## Short/branched chain specific acyl-CoA dehydrogenase, mitochondrial (ACADSB) in Homo sapiens (entries 1 to 300 of 900)

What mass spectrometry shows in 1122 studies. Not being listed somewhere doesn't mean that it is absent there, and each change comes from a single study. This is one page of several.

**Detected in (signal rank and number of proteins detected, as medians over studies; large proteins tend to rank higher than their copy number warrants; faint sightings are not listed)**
kidney tubules | rank 82 of 5000 (1 study)
hepatocytes | rank 87 of 3500 (7 studies, 65 to 140)
primary hepatocytes | rank 110 of 4900 (3 studies, 55 to 120)
hepatocyte spheroids | rank 100 of 3200 (3 studies, 99 to 120)
liver | rank 130 of 4700 (21 studies, middle half 110 to 150)
liver spheroids | rank 140 of 3700 (2 studies, 100 to 180)
HepAD38 cells | rank 210 of 4400 (1 study)
Huh7 cells (Homo sapiens with MERS coronavirus) | rank 270 of 6900 (1 study)
kidney tubulointerstitium | rank 280 of 6800 (1 study)
Huh7 cells (Homo sapiens with SARS coronavirus) | rank 310 of 6500 (1 study)
HepG2 cells | rank 300 of 5800 (21 studies, middle half 200 to 570)
mammary xenograft tumor (Homo sapiens with Mus musculus) | rank 360 of 8100 (1 study)
kidney cortex | rank 280 of 4600 (2 studies, 150 to 410)
C3A cells | rank 290 of 3400 (1 study)
VL-17A cells | rank 400 of 6100 (1 study)
induced hepatocytes | rank 400 of 5900 (1 study)
kidney | rank 280 of 2700 (10 studies, middle half 170 to 340)
left atrium | rank 420 of 5300 (1 study)
occipital artery | rank 390 of 4200 (1 study)
right atrium | rank 440 of 5200 (2 studies, 320 to 570)
right ventricle myocardium | rank 320 of 2600 (1 study)
left ventricle | rank 460 of 5000 (5 studies, 360 to 770)
interventricular septum | rank 520 of 5400 (1 study)
left ventricle myocardium | rank 380 of 2700 (3 studies, 270 to 570)
LNCaP cells | rank 540 of 5000 (8 studies, middle half 370 to 670)
prostate cancer organoids | rank 680 of 7100 (1 study)
anterior lens capsule | rank 610 of 5500 (1 study)
Flp-In T-REx 293 cells | rank 760 of 8300 (1 study)
metastatic pancreatic ductal adenocarcinoma tumor | rank 720 of 7000 (1 study)
hepatic progenitor cells | rank 500 of 3400 (1 study)
temporal artery | rank 570 of 4200 (1 study)
jejunal enterocytes | rank 720 of 6200 (1 study)
colon goblet cells | rank 770 of 6800 (1 study)
liver microtissues | rank 340 of 1300 (1 study)
heart left ventricle | rank 530 of 3100 (5 studies, 370 to 760)
liver metastasis | rank 800 of 7000 (1 study)
1411H cells | rank 440 of 2100 (1 study)
small intestine epithelium | rank 300 of 890 (1 study)
Huh7 cells | rank 890 of 7400 (9 studies, middle half 680 to 1500)
hepatocyte-like cells | rank 600 of 3300 (1 study)
293T cells (Homo sapiens with Severe acute respiratory syndrome coronavirus 2) | rank 940 of 7600 (1 study)
myocardium | rank 580 of 2800 (1 study)
right atrial appendage | rank 720 of 3900 (1 study)
HepaRG cells | rank 540 of 2200 (3 studies, 360 to 680)
heart | rank 610 of 2800 (5 studies, 440 to 1100)
KYSE-270 cells | rank 1100 of 8300 (1 study)
GSC456 glioblastoma stem cells | rank 1000 of 7000 (1 study)
endometrium | rank 780 of 4000 (1 study)
NCI-H929 cells | rank 1100 of 8500 (1 study)
breast tumor | rank 780 of 3900 (6 studies, 180 to 1200)
QH cells | rank 760 of 3500 (1 study)
alveolar type 2 epithelial cells | rank 650 of 2600 (1 study)
anus | rank 650 of 2600 (1 study)
HEK293 Flp-In cells | rank 1200 of 8400 (1 study)
adrenal gland | rank 1000 of 6300 (3 studies, 690 to 2100)
soleus muscle | rank 930 of 4700 (2 studies, 740 to 1100)
adipocytes | rank 830 of 3700 (2 studies, 690 to 970)
patient-derived tumoroids | rank 1100 of 6600 (1 study)
choroid plexus organoids | rank 1100 of 6300 (1 study)
left atrial appendage | rank 660 of 2200 (1 study)
tubulointerstitium | rank 510 of 1300 (1 study)
OVSAHO cells | rank 1000 of 5000 (1 study)
differentiated neurons | rank 810 of 3200 (1 study)
LNCaP AI cells | rank 1200 of 6700 (1 study)
iPSC-derived cardiomyocytes | rank 1100 of 6000 (7 studies, 740 to 2700)
Huh7 cells (Homo sapiens with Severe acute respiratory syndrome coronavirus 2) | rank 1100 of 5900 (2 studies, 230 to 2000)
pancreatic cancer cells | rank 1200 of 6300 (3 studies, 990 to 1500)
hESC-derived organoids | rank 1300 of 7200 (1 study)
naive T cells | rank 1100 of 5400 (1 study)
Caco-2 cells | rank 1000 of 4900 (6 studies, 480 to 2200)
testis | rank 1100 of 5700 (1 study)
paraganglioma | rank 880 of 3500 (1 study)
prostate | rank 760 of 2500 (3 studies, 660 to 960)
memory T cells | rank 1100 of 5500 (1 study)
honeycomb cyst airway | rank 900 of 3500 (1 study)
transplanted colon organoids | rank 1100 of 4700 (1 study)
RC-K8 cells | rank 1400 of 7800 (1 study)
pancreas | rank 1100 of 4500 (5 studies, 910 to 1500)
thyroid | rank 740 of 2200 (1 study)
thoracic aorta | rank 1300 of 6800 (1 study)
myospheres | rank 790 of 2500 (1 study)
skin tumor | rank 1300 of 6500 (1 study)
colorectal cancer organoids | rank 1300 of 6200 (3 studies, 1200 to 3300)
Hep3B2.1-7 cells | rank 1300 of 6600 (1 study)
exocrine pancreas | rank 1200 of 5800 (2 studies, 1200 to 1300)
cultured breast cell line | rank 1400 of 6900 (1 study)
cultured adipocytes | rank 1300 of 6000 (1 study)
platelets | rank 960 of 3300 (6 studies, 800 to 1600)
A549-hACE2 cells | rank 1400 of 6700 (1 study)
retinal pigment epithelium | rank 1400 of 7100 (1 study)
HEK293A cells | rank 1100 of 4400 (1 study)
cerebral cortex | rank 1300 of 5500 (5 studies, 1200 to 2100)
granulosa cells | rank 1100 of 4000 (4 studies, 920 to 1200)
CD4+CCR6+ T cells | rank 1200 of 5000 (1 study)
D283 Med cells | rank 1700 of 9600 (1 study)
kidney organoids | rank 1100 of 4200 (1 study)
KM12L4a cells | rank 1300 of 5600 (1 study)
TT cells | rank 1600 of 8100 (1 study)
air-liquid interface bronchial epithelial cultures (Homo sapiens with Rhinovirus C) | rank 760 of 1900 (1 study)
SW1463 cells | rank 1600 of 8600 (1 study)
hippocampal graft (Homo sapiens with Mus musculus) | rank 1500 of 7600 (1 study)
A549-hACE2 cells (Homo sapiens with Severe acute respiratory syndrome coronavirus 2) | rank 1400 of 6700 (1 study)
cerebellum | rank 1100 of 3700 (5 studies, 710 to 2300)
pheochromocytoma cells | rank 1100 of 3600 (1 study)
jejunal mucosa | rank 1400 of 6400 (1 study)
MCF7-TR cells | rank 1000 of 3100 (1 study)
HEK293T cells (Homo sapiens with Severe acute respiratory syndrome coronavirus 2) | rank 1300 of 5200 (1 study)
ovarian clear cell carcinoma cells | rank 1400 of 6100 (1 study)
iPSC-derived cardiac cells | rank 1500 of 6800 (1 study)
iPSC-derived retinal pigment epithelium | rank 1600 of 7600 (1 study)
colon organoids | rank 1300 of 5400 (2 studies, 1100 to 1500)
PSN1 cells | rank 1700 of 8900 (1 study)
brainstem | rank 1200 of 4000 (1 study)
prostate cancer cells | rank 1500 of 7100 (3 studies, 720 to 2000)
SK-MEL-2 cells | rank 1500 of 6600 (1 study)
SNU-423 cells | rank 1500 of 6600 (1 study)
MDA-MB-415 cells | rank 1200 of 4000 (1 study)
lung alveoli | rank 760 of 1700 (1 study)
pancreatic islets | rank 1300 of 4700 (3 studies, 1000 to 2100)
MNT-1 cells | rank 1400 of 5800 (2 studies, 1100 to 1700)
LS180 cells | rank 2000 of 11000 (1 study)
medulloblastoma tumor | rank 1700 of 8300 (1 study)
iPSC-derived dopaminergic neurons | rank 1800 of 8800 (1 study)
EA.hy926 cells | rank 1700 of 7900 (2 studies)
lung | rank 1500 of 5800 (5 studies, 710 to 3000)
blood platelets | rank 1100 of 3200 (3 studies, 950 to 1300)
CHLA-266 cells | rank 1000 of 2700 (1 study)
premotor cortex | rank 1200 of 3700 (1 study)
T-REx-293 cells | rank 1600 of 7100 (2 studies, 1500 to 1800)
293T cells | rank 1400 of 5400 (2 studies, 890 to 2000)
peripheral blood mononuclear cells | rank 1500 of 6100 (4 studies, 1200 to 1900)
substantia nigra | rank 1400 of 5000 (2 studies, 950 to 1900)
intestinal organoid monolayers (Homo sapiens with microbial community) | rank 1600 of 6300 (1 study)
cerebellar cortex | rank 780 of 1500 (1 study)
colorectal tumor | rank 1400 of 5100 (4 studies, 950 to 1700)
AML cells | rank 1600 of 6000 (3 studies, 1000 to 2100)
nasal mucosa | rank 1300 of 4000 (1 study)
U251 cells | rank 1500 of 5400 (3 studies, 1400 to 2100)
small airway | rank 1000 of 2600 (1 study)
SNU-C5 cells (Homo sapiens with Escherichia coli) | rank 2000 of 9100 (1 study)
MIA PaCa-2 cells | rank 1600 of 6100 (9 studies, middle half 1500 to 1800)
breast | rank 1600 of 5900 (3 studies, 970 to 1800)
prefrontal cortex | rank 1900 of 8500 (1 study)
LS174T cells | rank 1400 of 4700 (2 studies, 1200 to 1600)
colon mucosa | rank 1300 of 3700 (4 studies, 1100 to 1500)
DU145 cells | rank 1600 of 6200 (2 studies, 370 to 2900)
cortical organoids | rank 1400 of 4900 (4 studies, 1300 to 2400)
hepatic stellate cells | rank 1700 of 6400 (1 study)
glioblastoma stem cells | rank 1100 of 2900 (2 studies, 850 to 1400)
type 1 skeletal muscle fibers | rank 900 of 1900 (1 study)
stem cell-derived cerebral organoids | rank 1500 of 5600 (1 study)
prostate tumor xenograft | rank 800 of 1500 (1 study)
sperm | rank 1400 of 4500 (6 studies, 1000 to 2400)
CD4+ T cells | rank 1800 of 7700 (3 studies, 1600 to 2400)
stem cell-derived islets | rank 1400 of 4700 (1 study)
lung airway cells | rank 810 of 1500 (1 study)
HEK293 cells | rank 1600 of 6000 (47 studies, middle half 1400 to 2100)
BT12 cells | rank 1000 of 2400 (1 study)
skeletal muscle fibers | rank 1000 of 2300 (6 studies, 690 to 1200)
bile duct | rank 1500 of 4600 (1 study)
organotypic epidermis | rank 1800 of 6700 (1 study)
OMM2.5 cells | rank 1200 of 3400 (1 study)
QBI-293 cells | rank 1800 of 7000 (1 study)
VCaP cells | rank 1700 of 6300 (2 studies, 1400 to 2000)
Panc-1 cells | rank 1800 of 6600 (5 studies, 1200 to 3000)
adrenal medulla | rank 1100 of 2400 (1 study)
lung tumor | rank 1500 of 4700 (5 studies, 1100 to 2500)
medulla oblongata | rank 1200 of 2900 (1 study)
TEX cells | rank 1800 of 6800 (1 study)
MRC-5 cells | rank 1700 of 5900 (1 study)
pancreatic neuroendocrine neoplasm | rank 1800 of 7000 (1 study)
NCI-H292 cells | rank 1000 of 2000 (1 study)
HBLAK cells | rank 1100 of 2400 (1 study)
dentate gyrus | rank 1600 of 4900 (1 study)
LS1034 cells | rank 2000 of 7900 (1 study)
SNU-C5 cells | rank 2000 of 8000 (1 study)
GAMG cells | rank 1900 of 7000 (2 studies, 1000 to 2700)
A549 cells (Homo sapiens with Human adenovirus C serotype 5) | rank 1700 of 5600 (1 study)
brown adipocytes | rank 1200 of 3100 (1 study)
subcutaneous adipose tissue | rank 1400 of 3900 (3 studies, 570 to 1800)
colorectal adenoma | rank 1600 of 5200 (2 studies, 1500 to 1800)
proximal tubular epithelial cells | rank 1800 of 6400 (1 study)
pericytes | rank 1800 of 6500 (1 study)
iPSC-derived microglia | rank 1600 of 4800 (4 studies, 1200 to 1900)
UPMM2 cells | rank 1300 of 3000 (1 study)
HD-MB03 cells | rank 1500 of 4300 (2 studies, 1300 to 1700)
lymphoma cell lines | rank 2200 of 9100 (1 study)
MCF10A cells | rank 1800 of 6300 (7 studies, 690 to 3600)
temporal cortex | rank 1600 of 4800 (2 studies, 1500 to 1800)
skeletal muscle | rank 1100 of 2100 (16 studies, middle half 740 to 1300)
cultured cancer cells | rank 2100 of 8300 (1 study)
induced neurons | rank 2000 of 7600 (3 studies, 1700 to 2500)
SK-N-SH cells | rank 1300 of 3300 (1 study)
A549 cells (Homo sapiens with Influenza A virus) | rank 2000 of 7100 (4 studies, 1800 to 2500)
occipital cortex | rank 1500 of 3800 (1 study)
A549 cells | rank 1900 of 6400 (25 studies, middle half 1600 to 2500)
KG-1a cells | rank 1800 of 6000 (1 study)
MEL202 R625G-DEG cells | rank 2100 of 7900 (1 study)
HCC1937 cells | rank 1500 of 4100 (1 study)
H1299 cells | rank 2100 of 7500 (2 studies, 1600 to 2500)
frontal cortex | rank 1400 of 3700 (5 studies, 1100 to 1800)
thyroid gland | rank 1500 of 4100 (2 studies, 1400 to 1600)
acute myeloid leukemia cells | rank 1600 of 4300 (1 study)
gastric cancer cell lines | rank 2100 of 7500 (1 study)
skeletal muscle myotubes | rank 1400 of 3400 (2 studies, 860 to 1900)
urothelial tumor cells | rank 1500 of 3700 (1 study)
RH36 cells | rank 1600 of 4300 (1 study)
MRC-5 cells (Homo sapiens with Simian adenovirus Y25 with Severe acute respiratory syndrome coronavirus 2) | rank 1800 of 5900 (1 study)
UPMM3 cells | rank 1400 of 3200 (1 study)
ovarian carcinoma | rank 1600 of 4400 (1 study)
NCI-H1975 cells | rank 2200 of 7900 (1 study)
CD8+ T cell clones | rank 1300 of 2800 (1 study)
stem cell-derived cardiomyocyte aggregates | rank 1500 of 4000 (1 study)
N/TERT-1 keratinocytes | rank 2000 of 6900 (1 study)
SW480 cells | rank 2000 of 6900 (7 studies, 1500 to 3100)
pluripotent stem cell-derived neurons | rank 1600 of 4100 (1 study)
CD8+ CAR-T cells | rank 1900 of 6400 (1 study)
AML blasts | rank 1800 of 5800 (2 studies, 1500 to 2200)
olfactory bulb | rank 1300 of 3000 (2 studies, 1100 to 1500)
mammary epithelial and breast cancer cell lines | rank 1600 of 4300 (1 study)
T47D cells | rank 1700 of 4800 (7 studies, 1200 to 3800)
cardiac organoids | rank 1800 of 5200 (2 studies, 1400 to 2100)
epithelium overlying fibroblastic foci | rank 1200 of 2500 (1 study)
HSMM-C3 cells | rank 1600 of 4100 (1 study)
RD cells | rank 2200 of 7700 (2 studies, 1300 to 3000)
astrocytes (Homo sapiens with Human immunodeficiency virus 1 with Severe acute respiratory syndrome coronavirus 2) | rank 1800 of 5600 (1 study)
HCT116 cells | rank 1800 of 5400 (32 studies, middle half 1500 to 2000)
type 2 skeletal muscle fibers | rank 1100 of 1900 (1 study)
rectal cancer | rank 1600 of 4000 (1 study)
OV231 cells | rank 2100 of 7200 (1 study)
OE33 cells | rank 1700 of 4600 (2 studies, 750 to 2600)
microglia | rank 2100 of 7200 (1 study)
MCF-7 cells | rank 1800 of 5200 (26 studies, middle half 1500 to 2100)
gingival fibroblasts (Homo sapiens with Human alphaherpesvirus 1) | rank 1800 of 5200 (1 study)
ascending colon | rank 1200 of 2300 (1 study)
RT-112 cells | rank 1300 of 2600 (1 study)
22Rv1 cells | rank 1800 of 5100 (6 studies, 1100 to 2700)
thrombus | rank 1200 of 2300 (1 study)
BE(2)-C cells | rank 1900 of 5400 (2 studies, 1200 to 2500)
duodenum | rank 970 of 1500 (1 study)
Purkinje cells | rank 1500 of 3400 (1 study)
LP-1 cells | rank 2300 of 8100 (1 study)
medulloblastoma | rank 2200 of 7700 (2 studies, 1700 to 2700)
MEG-01 cells | rank 2200 of 7300 (2 studies, 2100 to 2200)
craniopharyngioma | rank 1500 of 3600 (1 study)
iPSC-derived midbrain dopaminergic neurons | rank 2100 of 6800 (2 studies, 1500 to 2700)
dorsolateral prefrontal cortex | rank 1400 of 2800 (1 study)
teratoma | rank 1500 of 3400 (1 study)
esophagus | rank 2000 of 5800 (3 studies, 1700 to 2300)
A431 cells | rank 2300 of 7900 (3 studies, 2100 to 2700)
brain | rank 1800 of 4700 (5 studies, 900 to 2300)
placenta barrier model | rank 2200 of 7000 (1 study)
RKO cells | rank 2000 of 5900 (7 studies, 1400 to 2900)
cardiac microtissue | rank 1500 of 3300 (1 study)
iris | rank 1400 of 2800 (1 study)
SK-MEL-28 cells | rank 2200 of 7000 (2 studies, 1500 to 2800)
visceral adipose tissue | rank 1300 of 2400 (2 studies, 1100 to 1400)
astrocytes (Homo sapiens with Severe acute respiratory syndrome coronavirus 2) | rank 1900 of 5600 (1 study)
Huh7 xenograft tumor (Homo sapiens with Mus musculus) | rank 1700 of 4400 (1 study)
RPE1 cells | rank 1800 of 4600 (3 studies, 1400 to 2000)
synovial membrane | rank 2200 of 7000 (1 study)
MelJuSo cells | rank 1900 of 5000 (2 studies, 1500 to 2200)
low-grade serous ovarian carcinoma cell lines | rank 1900 of 5500 (1 study)
MV4-11 cells | rank 2100 of 6300 (6 studies, 1600 to 2600)
chronic lymphocytic leukemia cells | rank 1600 of 3800 (3 studies, 1500 to 1700)
parietal cortex | rank 1600 of 3700 (1 study)
KG-1 cells | rank 2000 of 6000 (1 study)
luminal progenitor cells | rank 2000 of 5800 (1 study)
colon | rank 1800 of 4400 (6 studies, 540 to 2400)
SW48 cells | rank 1500 of 3400 (1 study)
Ishikawa cells | rank 1900 of 5400 (2 studies, 1400 to 2500)
SK-N-SH cells (Homo sapiens with Severe acute respiratory syndrome coronavirus 2) | rank 1800 of 4600 (1 study)
synovial fibroblasts | rank 2100 of 6000 (1 study)
HCT-15 cells | rank 2000 of 5900 (2 studies, 1700 to 2400)
osteoblasts | rank 2200 of 7100 (1 study)
bladder cancer cell lines | rank 1900 of 4900 (1 study)
H441 cells | rank 2300 of 7600 (3 studies, 1600 to 3000)
SiHa cells (Homo sapiens with Human papillomavirus type 16) | rank 1700 of 3900 (1 study)
cervical squamous cell carcinoma cells | rank 2100 of 6300 (1 study)
tonsil | rank 1900 of 5000 (1 study)
T cells | rank 1700 of 3700 (5 studies, 1300 to 2500)
ME-1 cells | rank 2100 of 5800 (1 study)
Expi293F cells | rank 1600 of 3400 (1 study)
colon cancer cells | rank 2100 of 6100 (1 study)
KM12C cells | rank 2200 of 6800 (1 study)
skin organoid epidermis | rank 2300 of 7100 (1 study)
astrocytes | rank 2000 of 5600 (1 study)
OPM-2 cells | rank 2500 of 8100 (1 study)
iPSC-derived neural cells | rank 2500 of 8300 (1 study)
sensorimotor cortex | rank 1600 of 3200 (1 study)
BT-474 cells | rank 2100 of 5800 (4 studies, 1700 to 2700)
HAP1 cells | rank 2300 of 7100 (11 studies, middle half 1800 to 2800)
pericytes (Homo sapiens with Severe acute respiratory syndrome coronavirus 2) | rank 2200 of 6500 (1 study)
SK-N-SH cells (Homo sapiens with Japanese encephalitis virus) | rank 1600 of 3200 (1 study)
mitral valve | rank 1500 of 3000 (1 study)
glioma stem cells | rank 2300 of 7000 (3 studies, 1800 to 3300)
middle temporal gyrus | rank 1600 of 3200 (1 study)
valve interstitial cells | rank 2400 of 7600 (1 study)
bone marrow plasma cells | rank 2000 of 4900 (2 studies, 1600 to 2300)
JHOC-5 cells | rank 2300 of 6900 (2 studies, 1500 to 3100)